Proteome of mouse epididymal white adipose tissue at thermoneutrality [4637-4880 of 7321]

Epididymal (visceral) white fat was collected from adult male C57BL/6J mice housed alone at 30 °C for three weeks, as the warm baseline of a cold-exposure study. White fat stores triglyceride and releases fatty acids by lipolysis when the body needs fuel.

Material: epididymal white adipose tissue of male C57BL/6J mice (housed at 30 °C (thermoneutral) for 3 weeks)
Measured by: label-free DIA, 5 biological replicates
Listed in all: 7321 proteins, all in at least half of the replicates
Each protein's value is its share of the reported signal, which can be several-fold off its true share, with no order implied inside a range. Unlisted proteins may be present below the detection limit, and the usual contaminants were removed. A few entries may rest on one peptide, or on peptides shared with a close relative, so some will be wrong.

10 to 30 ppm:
{"Gene name": "Arhgap10", "Accession": "Q6Y5D8", "Description": "Rho GTPase-activating protein 10"}
{"Gene name": "Cant1", "Accession": "Q8VCF1", "Description": "Soluble calcium-activated nucleotidase 1"}
{"Gene name": "Cdc34", "Accession": "Q8CFI2", "Description": "Ubiquitin-conjugating enzyme E2 R1"}
{"Gene name": "Cmc2", "Accession": "Q8K199", "Description": "COX assembly mitochondrial protein 2 homolog"}
{"Gene name": "Crym", "Accession": "O54983", "Description": "Ketimine reductase mu-crystallin"}
{"Gene name": "Cstf3", "Accession": "Q99LI7", "Description": "Cleavage stimulation factor subunit 3"}
{"Gene name": "Dpysl5", "Accession": "Q9EQF6", "Description": "Dihydropyrimidinase-related protein 5"}
{"Gene name": "Dym", "Accession": "Q8CHY3", "Description": "Dymeclin"}
{"Gene name": "F8a1", "Accession": "Q00558", "Description": "40-kDa huntingtin-associated protein"}
{"Gene name": "Itpk1", "Accession": "Q8BYN3", "Description": "Inositol-tetrakisphosphate 1-kinase"}
{"Gene name": "Kdelr3/Kdelr1/Kdelr2", "Accession": "Q8R1L4", "Description": "ER lumen protein-retaining receptor 3"}
{"Gene name": "Klhl9", "Accession": "Q6ZPT1", "Description": "Kelch-like protein 9"}
{"Gene name": "Lrrc25", "Accession": "Q8K1T1", "Description": "Leucine-rich repeat-containing protein 25"}
{"Gene name": "Mprip", "Accession": "P97434", "Description": "Myosin phosphatase Rho-interacting protein"}
{"Gene name": "Mrpl53", "Accession": "Q9D1H8", "Description": "Large ribosomal subunit protein mL53"}
{"Gene name": "Mtmr3", "Accession": "Q8K296", "Description": "Phosphatidylinositol-3,5-bisphosphate 3-phosphatase MTMR3"}
{"Gene name": "Mtmr6", "Accession": "Q8VE11", "Description": "Phosphatidylinositol-3,5-bisphosphate 3-phosphatase MTMR6"}
{"Gene name": "Pdxp", "Accession": "P60487", "Description": "Chronophin"}
{"Gene name": "Ppie", "Accession": "Q9QZH3", "Description": "Peptidyl-prolyl cis-trans isomerase E"}
{"Gene name": "Psmg2", "Accession": "Q9EST4", "Description": "Proteasome assembly chaperone 2"}
{"Gene name": "Rabep1", "Accession": "O35551", "Description": "Rab GTPase-binding effector protein 1"}
{"Gene name": "Reep3", "Accession": "Q99KK1", "Description": "Receptor expression-enhancing protein 3"}
{"Gene name": "Reg3b", "Accession": "P35230", "Description": "Regenerating islet-derived protein 3-beta"}
{"Gene name": "Ric1", "Accession": "Q69ZJ7", "Description": "Guanine nucleotide exchange factor subunit RIC1"}
{"Gene name": "Sco2", "Accession": "Q8VCL2", "Description": "Protein SCO2 homolog, mitochondrial"}
{"Gene name": "Son", "Accession": "Q9QX47", "Description": "Protein SON"}
{"Gene name": "Sptlc1", "Accession": "O35704", "Description": "Serine palmitoyltransferase 1"}
{"Gene name": "Sumo3", "Accession": "Q9Z172", "Description": "Small ubiquitin-related modifier 3"}
{"Gene name": "Timm29", "Accession": "Q8BGX2", "Description": "Mitochondrial import inner membrane translocase subunit Tim29"}
{"Gene name": "Tm2d2", "Accession": "Q8R0I4", "Description": "TM2 domain-containing protein 2"}
{"Gene name": "Tnfaip8l2", "Accession": "Q9D8Y7", "Description": "Tumor necrosis factor alpha-induced protein 8-like protein 2"}
{"Gene name": "Tomm7", "Accession": "Q9D173", "Description": "Mitochondrial import receptor subunit TOM7 homolog"}
{"Gene name": "Tubgcp3", "Accession": "P58854", "Description": "Gamma-tubulin complex component 3"}
{"Gene name": "Vps53", "Accession": "Q8CCB4", "Description": "Vacuolar protein sorting-associated protein 53 homolog"}

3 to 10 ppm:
{"Gene": "Aaas", "Protein id": "P58742", "Description": "Aladin"}
{"Gene": "Aass", "Protein id": "Q99K67", "Description": "Alpha-aminoadipic semialdehyde synthase, mitochondrial"}
{"Gene": "Abcb7", "Protein id": "Q61102", "Description": "Iron-sulfur clusters transporter ABCB7, mitochondrial"}
{"Gene": "Abcf2", "Protein id": "Q99LE6", "Description": "ATP-binding cassette sub-family F member 2"}
{"Gene": "Acot4", "Protein id": "Q8BWN8", "Description": "Peroxisomal succinyl-coenzyme A thioesterase"}
{"Gene": "Acot6/Acot5/Acot4", "Protein id": "Q32Q92", "Description": "Acyl-coenzyme A thioesterase 6"}
{"Gene": "Acrbp", "Protein id": "Q3V140", "Description": "Acrosin-binding protein"}
{"Gene": "Acsbg1", "Protein id": "Q99PU5", "Description": "Long-chain-fatty-acid--CoA ligase ACSBG1"}
{"Gene": "Amy2a5", "Protein id": "P00688", "Description": "Pancreatic alpha-amylase 2a5"}
{"Gene": "Angptl2", "Protein id": "Q9R045", "Description": "Angiopoietin-related protein 2"}
{"Gene": "Ankrd17", "Protein id": "Q99NH0", "Description": "Ankyrin repeat domain-containing protein 17"}
{"Gene": "Ankrd40", "Protein id": "Q5SUE8", "Description": "Ankyrin repeat domain-containing protein 40"}
{"Gene": "Ap3b2/Ap3b1", "Protein id": "Q9JME5", "Description": "AP-3 complex subunit beta-2"}
{"Gene": "Apaf1", "Protein id": "O88879", "Description": "Apoptotic protease-activating factor 1"}
{"Gene": "Apba2", "Protein id": "P98084", "Description": "Amyloid-beta A4 precursor protein-binding family A member 2"}
{"Gene": "Apbb1ip", "Protein id": "Q8R5A3", "Description": "Amyloid beta A4 precursor protein-binding family B member 1-interacting protein"}
{"Gene": "Arb2a", "Protein id": "Q3TNH5", "Description": "Cotranscriptional regulator ARB2A"}
{"Gene": "Arfgap3", "Protein id": "Q9D8S3", "Description": "ADP-ribosylation factor GTPase-activating protein 3"}
{"Gene": "Arhgap24", "Protein id": "Q8C4V1", "Description": "Rho GTPase-activating protein 24"}
{"Gene": "Arhgap25", "Protein id": "Q8BYW1", "Description": "Rho GTPase-activating protein 25"}
{"Gene": "Arhgap29", "Protein id": "Q8CGF1", "Description": "Rho GTPase-activating protein 29"}
{"Gene": "Aspscr1", "Protein id": "Q8VBT9", "Description": "Tether containing UBX domain for GLUT4"}
{"Gene": "Bloc1s1", "Protein id": "O55102", "Description": "Biogenesis of lysosome-related organelles complex 1 subunit 1"}
{"Gene": "Brap", "Protein id": "Q99MP8", "Description": "BRCA1-associated protein"}
{"Gene": "Bst1", "Protein id": "Q64277", "Description": "ADP-ribosyl cyclase/cyclic ADP-ribose hydrolase 2"}
{"Gene": "Calcoco1", "Protein id": "Q8CGU1", "Description": "Calcium-binding and coiled-coil domain-containing protein 1"}
{"Gene": "Cct6b", "Protein id": "Q61390", "Description": "T-complex protein 1 subunit zeta-2"}
{"Gene": "Cebpa", "Protein id": "P53566", "Description": "CCAAT/enhancer-binding protein alpha"}
{"Gene": "Cnot2", "Protein id": "Q8C5L3", "Description": "CCR4-NOT transcription complex subunit 2"}
{"Gene": "Cog8", "Protein id": "Q9JJA2", "Description": "Conserved oligomeric Golgi complex subunit 8"}
{"Gene": "Cox15", "Protein id": "Q8BJ03", "Description": "Heme A synthase COX15"}
{"Gene": "Cox7a1", "Protein id": "P56392", "Description": "Cytochrome c oxidase subunit 7A1, mitochondrial"}
{"Gene": "Cpe", "Protein id": "Q00493", "Description": "Carboxypeptidase E"}
{"Gene": "Crbn", "Protein id": "Q8C7D2", "Description": "Protein cereblon"}
{"Gene": "Csnk1g1/Csnk1g2/Csnk1g3", "Protein id": "Q8BTH8", "Description": "Casein kinase I isoform gamma-1"}
{"Gene": "Ctdp1", "Protein id": "Q7TSG2", "Description": "RNA polymerase II subunit A C-terminal domain phosphatase"}
{"Gene": "Ctse", "Protein id": "P70269", "Description": "Cathepsin E"}
{"Gene": "Cttnbp2nl", "Protein id": "Q99LJ0", "Description": "CTTNBP2 N-terminal-like protein"}
{"Gene": "Cux1", "Protein id": "P53564", "Description": "Homeobox protein cut-like 1"}
{"Gene": "Cyp3a11", "Protein id": "Q64459", "Description": "Cytochrome P450 3A11"}
{"Gene": "D17h6s53e", "Protein id": "Q9Z1R4", "Description": "Uncharacterized protein C6orf47 homolog"}
{"Gene": "Derl2", "Protein id": "Q8BNI4", "Description": "Derlin-2"}
{"Gene": "Dnaaf5", "Protein id": "B9EJR8", "Description": "Dynein axonemal assembly factor 5"}
{"Gene": "Dnajb12", "Protein id": "Q9QYI4", "Description": "DnaJ homolog subfamily B member 12"}
{"Gene": "Dnajc2", "Protein id": "P54103", "Description": "DnaJ homolog subfamily C member 2"}
{"Gene": "Dnajc24", "Protein id": "Q91ZF0", "Description": "DnaJ homolog subfamily C member 24"}
{"Gene": "Dnal4", "Protein id": "Q9DCM4", "Description": "Dynein axonemal light chain 4"}
{"Gene": "Epm2aip1", "Protein id": "Q8VEH5", "Description": "EPM2A-interacting protein 1"}
{"Gene": "Erg", "Protein id": "P81270", "Description": "Transcriptional regulator ERG"}
{"Gene": "Erg28", "Protein id": "Q9ERY9", "Description": "Ergosterol biosynthetic protein 28 homolog"}
{"Gene": "Exoc6", "Protein id": "Q8R313", "Description": "Exocyst complex component 6"}
{"Gene": "Fam151b", "Protein id": "D3YUE4", "Description": "Protein FAM151B"}
{"Gene": "Fam3a", "Protein id": "Q9D8T0", "Description": "Protein FAM3A"}
{"Gene": "Fig4", "Protein id": "Q91WF7", "Description": "Polyphosphoinositide phosphatase"}
{"Gene": "Fkbp11", "Protein id": "Q9D1M7", "Description": "Peptidyl-prolyl cis-trans isomerase FKBP11"}
{"Gene": "Fmnl2/Fmnl1", "Protein id": "A2APV2", "Description": "Formin-like protein 2"}
{"Gene": "Fmnl3", "Protein id": "Q6ZPF4", "Description": "Formin-like protein 3"}
{"Gene": "Fndc3a", "Protein id": "Q8BX90", "Description": "Fibronectin type-III domain-containing protein 3A"}
{"Gene": "Ftcd", "Protein id": "Q91XD4", "Description": "Formimidoyltransferase-cyclodeaminase"}
{"Gene": "Fyn/Yes1", "Protein id": "P39688", "Description": "Tyrosine-protein kinase Fyn"}
{"Gene": "Gbp5", "Protein id": "Q8CFB4", "Description": "Guanylate-binding protein 5"}
{"Gene": "Gemin5", "Protein id": "Q8BX17", "Description": "Gem-associated protein 5"}
{"Gene": "Ghdc", "Protein id": "Q99J23", "Description": "GH3 domain-containing protein"}
{"Gene": "Gnl3l", "Protein id": "Q6PGG6", "Description": "Guanine nucleotide-binding protein-like 3-like protein"}
{"Gene": "H2bc21", "Protein id": "Q64524", "Description": "Histone H2B type 2-E"}
{"Gene": "Habp2", "Protein id": "Q8K0D2", "Description": "Factor VII-activating protease"}
{"Gene": "Hbs1l", "Protein id": "Q69ZS7", "Description": "HBS1-like protein"}
{"Gene": "Hgh1", "Protein id": "Q8C3I8", "Description": "Protein HGH1 homolog"}
{"Gene": "Hlcs", "Protein id": "Q920N2", "Description": "Biotin--protein ligase"}
{"Gene": "Igf2bp2", "Protein id": "Q5SF07", "Description": "Insulin-like growth factor 2 mRNA-binding protein 2"}
{"Gene": "Igkv9-120", "Protein id": "P01639", "Description": "Immunoglobulin kappa chain variable 9-120"}
{"Gene": "Ints3", "Protein id": "Q7TPD0", "Description": "Integrator complex subunit 3"}
{"Gene": "Itpr3", "Protein id": "P70227", "Description": "Inositol 1,4,5-trisphosphate-gated calcium channel ITPR3"}
{"Gene": "Kif13a", "Protein id": "Q9EQW7", "Description": "Kinesin-like protein KIF13A"}
{"Gene": "Lacc1", "Protein id": "Q8BZT9", "Description": "Purine nucleoside phosphorylase LACC1"}
{"Gene": "Larp1", "Protein id": "Q6ZQ58", "Description": "La-related protein 1"}
{"Gene": "Llgl1", "Protein id": "Q80Y17", "Description": "Lethal(2) giant larvae protein homolog 1"}
{"Gene": "Lpar1", "Protein id": "P61793", "Description": "Lysophosphatidic acid receptor 1"}
{"Gene": "Lrch1", "Protein id": "P62046", "Description": "Leucine-rich repeat and calponin homology domain-containing protein 1"}
{"Gene": "Lrch4", "Protein id": "Q921G6", "Description": "Leucine-rich repeat and calponin homology domain-containing protein 4"}
{"Gene": "Lrrc1", "Protein id": "Q80VQ1", "Description": "Leucine-rich repeat-containing protein 1"}
{"Gene": "Luc7l3", "Protein id": "Q5SUF2", "Description": "Luc7-like protein 3"}
{"Gene": "Mfn1", "Protein id": "Q811U4", "Description": "Mitofusin-1"}
{"Gene": "Mgat2", "Protein id": "Q921V5", "Description": "Alpha-1,6-mannosyl-glycoprotein 2-beta-N-acetylglucosaminyltransferase"}
{"Gene": "Micos10", "Protein id": "Q7TNS2", "Description": "MICOS complex subunit Mic10"}
{"Gene": "Mlf2", "Protein id": "Q99KX1", "Description": "Myeloid leukemia factor 2"}
{"Gene": "Mrap", "Protein id": "Q9D159", "Description": "Melanocortin-2 receptor accessory protein"}
{"Gene": "Mrpl15", "Protein id": "Q9CPR5", "Description": "Large ribosomal subunit protein uL15m"}
{"Gene": "Mrps10", "Protein id": "Q80ZK0", "Description": "Small ribosomal subunit protein uS10m"}
{"Gene": "Mrps18b", "Protein id": "Q99N84", "Description": "Small ribosomal subunit protein mS40"}
{"Gene": "Msto1", "Protein id": "Q2YDW2", "Description": "Protein misato homolog 1"}
{"Gene": "Mtfp1", "Protein id": "Q9CRB8", "Description": "Mitochondrial fission process protein 1"}
{"Gene": "Mthfs", "Protein id": "Q9D110", "Description": "5-formyltetrahydrofolate cyclo-ligase"}
{"Gene": "Mtif2", "Protein id": "Q91YJ5", "Description": "Translation initiation factor IF-2, mitochondrial"}
{"Gene": "Mxra7", "Protein id": "Q9CZH7", "Description": "Matrix-remodeling-associated protein 7"}
{"Gene": "Myorg", "Protein id": "Q69ZQ1", "Description": "Myogenesis-regulating glycosidase"}
{"Gene": "Ncdn", "Protein id": "Q9Z0E0", "Description": "Neurochondrin"}
{"Gene": "Ncf4", "Protein id": "P97369", "Description": "Neutrophil cytosol factor 4"}
{"Gene": "Neil1", "Protein id": "Q8K4Q6", "Description": "Endonuclease 8-like 1"}
{"Gene": "Neo1", "Protein id": "P97798", "Description": "Neogenin"}
{"Gene": "Nfkb2", "Protein id": "Q9WTK5", "Description": "Nuclear factor NF-kappa-B p100 subunit"}
{"Gene": "Nfkbia", "Protein id": "Q9Z1E3", "Description": "NF-kappa-B inhibitor alpha"}
{"Gene": "Nkain4", "Protein id": "Q9JMG4", "Description": "Sodium/potassium-transporting ATPase subunit beta-1-interacting protein 4"}
{"Gene": "Nop10", "Protein id": "Q9CQS2", "Description": "H/ACA ribonucleoprotein complex subunit 3"}
{"Gene": "Nrbf2", "Protein id": "Q8VCQ3", "Description": "Nuclear receptor-binding factor 2"}
{"Gene": "Nrbp2", "Protein id": "Q91V36", "Description": "Nuclear receptor-binding protein 2"}
{"Gene": "Ntan1", "Protein id": "Q64311", "Description": "Protein N-terminal asparagine amidohydrolase"}
{"Gene": "Ntrk2", "Protein id": "P15209", "Description": "BDNF/NT-3 growth factors receptor"}
{"Gene": "Nucks1", "Protein id": "Q80XU3", "Description": "Nuclear ubiquitous casein and cyclin-dependent kinase substrate 1"}
{"Gene": "Nudcd1", "Protein id": "Q6PIP5", "Description": "NudC domain-containing protein 1"}
{"Gene": "Nudt18", "Protein id": "Q3U2V3", "Description": "8-oxo-dGDP phosphatase NUDT18"}
{"Gene": "Numbl/Numb", "Protein id": "O08919", "Description": "Numb-like protein"}
{"Gene": "Nup50", "Protein id": "Q9JIH2", "Description": "Nuclear pore complex protein Nup50"}
{"Gene": "Nxf1", "Protein id": "Q99JX7", "Description": "Nuclear RNA export factor 1"}
{"Gene": "Nxn", "Protein id": "P97346", "Description": "Nucleoredoxin"}
{"Gene": "Osbpl10", "Protein id": "S4R1M9", "Description": "Oxysterol-binding protein-related protein 10"}
{"Gene": "Otulin", "Protein id": "Q3UCV8", "Description": "Ubiquitin thioesterase otulin"}
{"Gene": "P01806", "Protein id": "P01806", "Description": "Ig heavy chain V region 441"}
{"Gene": "P33monox", "Protein id": "Q9DBN4", "Description": "Putative monooxygenase p33MONOX"}
{"Gene": "Padi4", "Protein id": "Q9Z183", "Description": "Protein-arginine deiminase type-4"}
{"Gene": "Pank2/Pank3", "Protein id": "Q7M753", "Description": "Pantothenate kinase 2, mitochondrial"}
{"Gene": "Parp12", "Protein id": "Q8BZ20", "Description": "Protein mono-ADP-ribosyltransferase PARP12"}
{"Gene": "Parp14", "Protein id": "Q2EMV9", "Description": "Protein mono-ADP-ribosyltransferase PARP14"}
{"Gene": "Pebp4", "Protein id": "Q9D9G2", "Description": "Phosphatidylethanolamine-binding protein 4"}
{"Gene": "Pex13", "Protein id": "Q9D0K1", "Description": "Peroxisomal membrane protein PEX13"}
{"Gene": "Pi4kb", "Protein id": "Q8BKC8", "Description": "Phosphatidylinositol 4-kinase beta"}
{"Gene": "Pik3r4", "Protein id": "Q8VD65", "Description": "Phosphoinositide 3-kinase regulatory subunit 4"}
{"Gene": "Pla2g4a", "Protein id": "P47713", "Description": "Cytosolic phospholipase A2"}
{"Gene": "Plekha2", "Protein id": "Q9ERS5", "Description": "Pleckstrin homology domain-containing family A member 2"}
{"Gene": "Pnkp", "Protein id": "Q9JLV6", "Description": "Bifunctional polynucleotide phosphatase/kinase"}
{"Gene": "Polr2d", "Protein id": "Q9D7M8", "Description": "DNA-directed RNA polymerase II subunit RPB4"}
{"Gene": "Ppat", "Protein id": "Q8CIH9", "Description": "Amidophosphoribosyltransferase"}
{"Gene": "Ppm1m", "Protein id": "Q8BU27", "Description": "Protein phosphatase 1M"}
{"Gene": "Ppp1r9b", "Protein id": "Q6R891", "Description": "Neurabin-2"}
{"Gene": "Prkab2", "Protein id": "Q6PAM0", "Description": "5'-AMP-activated protein kinase subunit beta-2"}
{"Gene": "Prpf38b", "Protein id": "Q80SY5", "Description": "Pre-mRNA-splicing factor 38B"}
{"Gene": "Prpf6", "Protein id": "Q91YR7", "Description": "Pre-mRNA-processing factor 6"}
{"Gene": "Prr12", "Protein id": "E9PYL2", "Description": "Proline-rich protein 12"}
{"Gene": "Prrc2c", "Protein id": "Q3TLH4", "Description": "Protein PRRC2C"}
{"Gene": "Prx", "Protein id": "O55103", "Description": "Periaxin"}
{"Gene": "Psen1", "Protein id": "P49769", "Description": "Presenilin-1"}
{"Gene": "Ptcd1", "Protein id": "Q8C2E4", "Description": "Pentatricopeptide repeat-containing protein 1, mitochondrial"}
{"Gene": "Ptprf/Ptprd", "Protein id": "A2A8L5", "Description": "Receptor-type tyrosine-protein phosphatase F"}
{"Gene": "Pus10", "Protein id": "Q9D3U0", "Description": "tRNA pseudouridine synthase Pus10"}
{"Gene": "Q5EBG8", "Protein id": "Q5EBG8", "Description": "Uncharacterized protein C1orf50 homolog"}
{"Gene": "Rab11fip5", "Protein id": "Q8R361", "Description": "Rab11 family-interacting protein 5"}
{"Gene": "Rabgap1l", "Protein id": "A6H6A9", "Description": "Rab GTPase-activating protein 1-like"}
{"Gene": "Rabl6", "Protein id": "Q5U3K5", "Description": "Rab-like protein 6"}
{"Gene": "Rassf2", "Protein id": "Q8BMS9", "Description": "Ras association domain-containing protein 2"}
{"Gene": "Rbm15", "Protein id": "Q0VBL3", "Description": "RNA-binding protein 15"}
{"Gene": "Rgs19", "Protein id": "Q9CX84", "Description": "Regulator of G-protein signaling 19"}
{"Gene": "Rpa1", "Protein id": "Q8VEE4", "Description": "Replication protein A 70 kDa DNA-binding subunit"}
{"Gene": "Scyl1", "Protein id": "Q9EQC5", "Description": "N-terminal kinase-like protein"}
{"Gene": "Sdc4", "Protein id": "O35988", "Description": "Syndecan-4"}
{"Gene": "Selenom", "Protein id": "Q8VHC3", "Description": "Selenoprotein M"}
{"Gene": "Sema4b", "Protein id": "Q62179", "Description": "Semaphorin-4B"}
{"Gene": "Sh3bp5", "Protein id": "Q9Z131", "Description": "SH3 domain-binding protein 5"}
{"Gene": "Sh3pxd2b", "Protein id": "A2AAY5", "Description": "SH3 and PX domain-containing protein 2B"}
{"Gene": "Sharpin", "Protein id": "Q91WA6", "Description": "Sharpin"}
{"Gene": "Slc12a9", "Protein id": "Q99MR3", "Description": "Solute carrier family 12 member 9"}
{"Gene": "Slc26a11", "Protein id": "Q80ZD3", "Description": "Sodium-independent sulfate anion transporter"}
{"Gene": "Smarca1/Smarca5", "Protein id": "Q6PGB8", "Description": "SWI/SNF-related matrix-associated actin-dependent regulator of chromatin subfamily A member 1"}
{"Gene": "Smpd1", "Protein id": "Q04519", "Description": "Sphingomyelin phosphodiesterase"}
{"Gene": "Smpd4", "Protein id": "Q6ZPR5", "Description": "Sphingomyelin phosphodiesterase 4"}
{"Gene": "Snrpb2", "Protein id": "Q9CQI7", "Description": "U2 small nuclear ribonucleoprotein B''"}
{"Gene": "Snx30", "Protein id": "Q8CE50", "Description": "Sorting nexin-30"}
{"Gene": "Snx8", "Protein id": "Q8CFD4", "Description": "Sorting nexin-8"}
{"Gene": "Sugct", "Protein id": "Q7TNE1", "Description": "Succinyl-CoA:glutarate CoA-transferase"}
{"Gene": "Sumf1", "Protein id": "Q8R0F3", "Description": "Formylglycine-generating enzyme"}
{"Gene": "Synpo2", "Protein id": "Q91YE8", "Description": "Synaptopodin-2"}
{"Gene": "Tdrd7", "Protein id": "Q8K1H1", "Description": "Tudor domain-containing protein 7"}
{"Gene": "Tdrkh", "Protein id": "Q80VL1", "Description": "Tudor and KH domain-containing protein"}
{"Gene": "Tfe3/Tfeb", "Protein id": "Q64092", "Description": "Transcription factor E3"}
{"Gene": "Thbs4", "Protein id": "Q9Z1T2", "Description": "Thrombospondin-4"}
{"Gene": "Themis2", "Protein id": "Q91YX0", "Description": "Protein THEMIS2"}
{"Gene": "Thoc2", "Protein id": "B1AZI6", "Description": "THO complex subunit 2"}
{"Gene": "Thrap3", "Protein id": "Q569Z6", "Description": "Thyroid hormone receptor-associated protein 3"}
{"Gene": "Tmem177", "Protein id": "Q8BPE4", "Description": "Transmembrane protein 177"}
{"Gene": "Tmem230", "Protein id": "Q8CIB6", "Description": "Transmembrane protein 230"}
{"Gene": "Tmem263", "Protein id": "Q9DAM7", "Description": "Transmembrane protein 263"}
{"Gene": "Tmem87b", "Protein id": "Q8BKU8", "Description": "Transmembrane protein 87B"}
{"Gene": "Tmod1", "Protein id": "P49813", "Description": "Tropomodulin-1"}
{"Gene": "Tmub1", "Protein id": "Q9JMG3", "Description": "Transmembrane and ubiquitin-like domain-containing protein 1"}
{"Gene": "Top2a/Top2b", "Protein id": "Q01320", "Description": "DNA topoisomerase 2-alpha"}
{"Gene": "Tp53bp1", "Protein id": "P70399", "Description": "TP53-binding protein 1"}
{"Gene": "Treml1", "Protein id": "Q8K558", "Description": "Trem-like transcript 1 protein"}
{"Gene": "Trim12a", "Protein id": "Q99PQ1", "Description": "Tripartite motif-containing protein 12A"}
{"Gene": "Trim16", "Protein id": "Q99PP9", "Description": "Tripartite motif-containing protein 16"}
{"Gene": "Trim56", "Protein id": "Q80VI1", "Description": "E3 ubiquitin-protein ligase TRIM56"}
{"Gene": "Trmt2a", "Protein id": "Q8BNV1", "Description": "tRNA (uracil-5-)-methyltransferase homolog A"}
{"Gene": "Tshr", "Protein id": "P47750", "Description": "Thyrotropin receptor"}
{"Gene": "Tspan4", "Protein id": "Q9DCK3", "Description": "Tetraspanin-4"}
{"Gene": "Tspan8", "Protein id": "Q8R3G9", "Description": "Tetraspanin-8"}
{"Gene": "Ttl", "Protein id": "P38585", "Description": "Tubulin--tyrosine ligase"}
{"Gene": "Tubgcp2", "Protein id": "Q921G8", "Description": "Gamma-tubulin complex component 2"}
{"Gene": "Ube2g2", "Protein id": "P60605", "Description": "Ubiquitin-conjugating enzyme E2 G2"}
{"Gene": "Ubtd2", "Protein id": "Q6PGH0", "Description": "Ubiquitin domain-containing protein 2"}
{"Gene": "Ulk4", "Protein id": "Q3V129", "Description": "Serine/threonine-protein kinase ULK4"}
{"Gene": "Unc45b", "Protein id": "Q8CGY6", "Description": "Protein unc-45 homolog B"}
{"Gene": "Upk1b", "Protein id": "Q9Z2C6", "Description": "Uroplakin-1b"}
{"Gene": "Uqcc1", "Protein id": "Q9CWU6", "Description": "Ubiquinol-cytochrome c reductase complex assembly factor 1"}
{"Gene": "Usp25", "Protein id": "P57080", "Description": "Ubiquitin carboxyl-terminal hydrolase 25"}
{"Gene": "Vars2", "Protein id": "Q3U2A8", "Description": "Valine--tRNA ligase, mitochondrial"}
{"Gene": "Vipas39", "Protein id": "Q8BGQ1", "Description": "Spermatogenesis-defective protein 39 homolog"}
{"Gene": "Vrk1", "Protein id": "Q80X41", "Description": "Serine/threonine-protein kinase VRK1"}
{"Gene": "Wdr7", "Protein id": "Q920I9", "Description": "WD repeat-containing protein 7"}
{"Gene": "Xpo5", "Protein id": "Q924C1", "Description": "Exportin-5"}
{"Gene": "Yipf1", "Protein id": "Q91VU1", "Description": "Protein YIPF1"}
{"Gene": "Ylpm1", "Protein id": "Q9R0I7", "Description": "YLP motif-containing protein 1"}
{"Gene": "Zhx2", "Protein id": "Q8C0C0", "Description": "Zinc fingers and homeoboxes protein 2"}